## atpH, ATP synthase subunit delta, Bacteroides thetaiotaomicron

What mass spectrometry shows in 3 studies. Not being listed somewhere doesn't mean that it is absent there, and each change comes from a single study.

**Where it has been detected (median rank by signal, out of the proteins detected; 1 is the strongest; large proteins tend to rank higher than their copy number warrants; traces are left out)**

- cultured cells; rank 900 of 2200 (1 study)

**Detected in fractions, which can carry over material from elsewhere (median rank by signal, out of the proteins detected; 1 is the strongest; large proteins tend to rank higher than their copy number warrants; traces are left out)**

- cultured cells, membranes; rank 690 of 3200 (1 study)

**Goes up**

- egg-white protein vs glucose as sole carbon source, in Bacteroides thetaiotaomicron VPI-5482 cultures in minimal medium: 4.5-fold (n=3)
- mucin vs glucose as sole carbon source, in Bacteroides thetaiotaomicron VPI-5482 cultures in minimal medium: 6.4-fold (n=3)
- soy protein vs glucose as sole carbon source, in Bacteroides thetaiotaomicron VPI-5482 cultures in minimal medium: 5.5-fold (n=3)